## Mycobacterium tuberculosis devR (DNA-binding transcriptional activator DevR/DosR)

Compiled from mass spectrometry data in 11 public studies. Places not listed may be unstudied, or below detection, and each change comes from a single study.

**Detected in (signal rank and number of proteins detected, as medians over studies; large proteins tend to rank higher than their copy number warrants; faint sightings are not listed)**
• cultured cells; #250 of 2000 (11 studies, middle half 130 to 320)

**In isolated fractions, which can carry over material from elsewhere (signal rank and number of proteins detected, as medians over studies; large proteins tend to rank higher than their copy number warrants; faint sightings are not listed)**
• cultured cells, culture medium; #140 of 780 (1 study)

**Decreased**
• Mycobacterium tuberculosis H37Ra cells grown in 7H9 medium with OADC | corramycin (0.125x MIC, 5 d) vs DMSO | 2.5x (n=4)
• cell lysate of Mycobacterium tuberculosis clinical isolate S169 cultures | acid stress pH 4.5 vs pH 6.5 | 4.1x (n=3)